Leucine-rich repeat transmembrane protein FLRT2 (Flrt2), Mus musculus

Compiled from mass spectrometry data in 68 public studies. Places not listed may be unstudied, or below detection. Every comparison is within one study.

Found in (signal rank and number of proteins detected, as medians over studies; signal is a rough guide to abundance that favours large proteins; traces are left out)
  circle of Willis: rank 1200 of 4000 (1 study)
  cerebrospinal fluid: rank 1200 of 1900 (1 study)
  skin fibroblasts: rank 2400 of 5400 (1 study)
  glomeruli: rank 3300 of 9700 (1 study)
  embryonic fibroblasts: rank 3100 of 6400 (5 studies, 1600 to 4900)
  prefrontal cortex: rank 3200 of 6300 (2 studies, 3100 to 3200)
  cerebral cortex: rank 3300 of 6800 (6 studies, 2400 to 5000)
  ML-1 cells: rank 3500 of 7100 (1 study)
  CLU177 cells: rank 2800 of 4100 (1 study)
  embryo head: rank 3800 of 7400 (1 study)
  kidney: rank 3700 of 6800 (1 study)
  primary neurons: rank 4400 of 9200 (1 study)
  liver sinusoidal endothelial cells: rank 3800 of 6500 (1 study)
  calvarial osteoblasts: rank 3300 of 4800 (1 study)
  hippocampus: rank 3900 of 6600 (7 studies, 2500 to 4700)
  NIH-3T3 cells: rank 3400 of 4900 (1 study)
  immortalized bone marrow-derived macrophages: rank 3900 of 6300 (1 study)
  cortex: rank 4000 of 6700 (1 study)
  cardiac outflow tract: rank 3900 of 6200 (1 study)
  cortical neurons: rank 4700 of 8600 (1 study)
  tenocytes: rank 4000 of 6200 (1 study)
  podocytes: rank 4400 of 7400 (1 study)
  brain: rank 4400 of 6900 (11 studies, middle half 3900 to 4800)
  sciatic nerve: rank 4500 of 7000 (3 studies, 3900 to 4600)
  striatum: rank 4800 of 7700 (2 studies, 4400 to 5200)
  thalamus: rank 5300 of 8800 (1 study)
  IMG microglial cells: rank 5300 of 8100 (1 study)
  fibroblasts: rank 5300 of 7900 (1 study)
  kidney glomerulus: rank 6100 of 8800 (1 study)

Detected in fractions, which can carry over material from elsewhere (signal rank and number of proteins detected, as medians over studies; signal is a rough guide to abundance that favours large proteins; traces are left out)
  brain endothelial cells, culture medium: rank 290 of 2000 (1 study)
  dermal microvascular endothelial cells, extracellular vesicles: rank 660 of 3300 (1 study)

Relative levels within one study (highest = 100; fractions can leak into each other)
  frontal cortex 100, hippocampus 65, septum 59, olfactory bulb 43, down to cerebellum 20

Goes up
  trametinib plus nintedanib (3 days) vs untreated [secreted proteins in concentrated culture supernatant of mouse 9091 pancreatic cancer cells]: 20× (n=3)
  trametinib plus nintedanib (7 days) vs untreated [secreted proteins in concentrated culture supernatant of mouse 9091 pancreatic cancer cells]: 31× (n=3)
  Compound 27 Elovl1 inhibitor (5 days) vs vehicle [cytoplasmic fraction of bone marrow cells from INR leukemic mice co-cultured with bone marrow endothelial cells]: 3.1× (n=3)
  Compound 27 Elovl1 inhibitor (7 days) vs vehicle [membrane fraction of bone marrow cells from INR leukemic mice co-cultured with bone marrow endothelial cells]: 1.8× (n=3)
  Dmxl1 and Dmxl2 double knockout vs control sgRNA [conditioned Opti-MEM medium (secretome) of doxycycline-induced Cas9 mouse embryonic fibroblasts]: 2.7× (n=5)
  Elp3 knockout vs control, both DMSO [mouse EPP2 pancreatic cancer cells with doxycycline-induced Cas9]: 1.9× (n=5)
  50 nM rapamycin (40 h) vs DMSO in control cells [mouse EPP2 pancreatic cancer cells with doxycycline-induced Cas9]: 2× (n=5)
  Elp3 knockout vs control, both with 50 nM rapamycin [mouse EPP2 pancreatic cancer cells with doxycycline-induced Cas9]: 1.6× (n=5)
  50 nM rapamycin (40 h) vs DMSO in Ctu1 knockout cells [mouse EPP2 pancreatic cancer cells with doxycycline-induced Cas9]: 2× (n=5)
  50 nM rapamycin (40 h) vs DMSO in Elp3 knockout cells [mouse EPP2 pancreatic cancer cells with doxycycline-induced Cas9]: 1.7× (n=5)
  osmotic stress (sucrose 450 mosm/L, 24 h) vs control medium, both mock transfected [mouse embryonic fibroblast (MEF) cells]: 8.2× (n=5)
  IFN-γ activation vs resting [phagosomes isolated from RAW264.7 mouse macrophages]: quantified only in IFN-γ (n=3)
  14-week-old vs 4-week-old females [sciatic nerve of C57BL/6J mice]: 1.7× (n=3)

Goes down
  LPS plus dexamethasone vs LPS alone (24 h) [bone marrow-derived macrophages differentiated in vitro with M-CSF from C57BL/6J mice]: 3.1× (n=4)
  day 3 vs day 0 of reprogramming, wild-type [mouse embryonic fibroblasts and early iPSC colonies during reprogramming with Yamanaka factors]: 5.5× (n=3)
  day 3 vs day 0 of reprogramming, CYLD-deficient [mouse embryonic fibroblasts and early iPSC colonies during reprogramming with Yamanaka factors]: 6.4× (n=3)
  medium from Atg7 knockout adipocytes vs medium from wild type adipocytes, both on high-fat diet [medium conditioned for 24 h by gonadal white adipose tissue adipocytes from high-fat-diet-fed mice]: 2.5× (n=4)
  CCDC134 knockout vs control sgRen [Hoxb8-immortalized myeloid progenitors from C57BL/6 mice differentiated into macrophages in culture]: 1.9× (n=4)
  Kdm5b knockout pool vs wild type [immortalized adult-derived mouse microglial (IMG) cells]: 1.6× (n=3)
  Kdm5b knockout pool vs wild type, both untreated [immortalized adult-derived mouse microglial (IMG) cells]: 1.8× (n=3)
  Kdm5b knockout pool vs wild type, both with interleukin-4 for 24 h [immortalized adult-derived mouse microglial (IMG) cells]: 1.6× (n=3)
  Kdm5b knockout pool vs wild type, both with LPS for 24 h [immortalized adult-derived mouse microglial (IMG) cells]: 1.6× (n=3)
  4 weeks vs 1 week of age [kidney of C57BL/6J mice]: 3.7× (n=10)
  imiquimod with vehicle gel vs vehicle gel only [back skin of adult mice]: 2.6× (n=6)

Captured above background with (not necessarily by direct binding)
  PSD95 intrabody-TurboID vs control TurboID, wild-type mice, 1 month [biotinylated proteins captured from hippocampal CA1 pyramidal neurons of mice]: 3.3× (n=4)
  PSD95 intrabody-TurboID vs control TurboID, AppNL-G-F mice, 1 month [biotinylated proteins captured from hippocampal CA1 pyramidal neurons of mice]: 3.4× (n=4)
  PSD95 intrabody-TurboID vs control TurboID, wild-type mice, 6 months [biotinylated proteins captured from hippocampal CA1 pyramidal neurons of mice]: 3.8× (n=4)
  PSD95 intrabody-TurboID vs control TurboID, AppNL-G-F mice, 6 months [biotinylated proteins captured from hippocampal CA1 pyramidal neurons of mice]: 4.3× (n=4); this study has 3 more such comparisons
  anti-IgLON5 antibody-induced IgLON5 cluster proximity labeling vs control IgG labeling [primary hippocampal neurons from wild-type neonatal mice cultured to DIV12, biotinylated by antibody-guided proximity labeling]: 4× (n=4)
  PSD-targeted TurboID vs no TurboID [streptavidin pull-downs from somatosensory cortex of Tlx3-Cre mice (layer 5 IT neurons)]: quantified only in Tlx3 PSD (n=2)

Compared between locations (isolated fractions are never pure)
  cerebellum vs frontal cortex [Mus musculus]: 5× lower (n=8)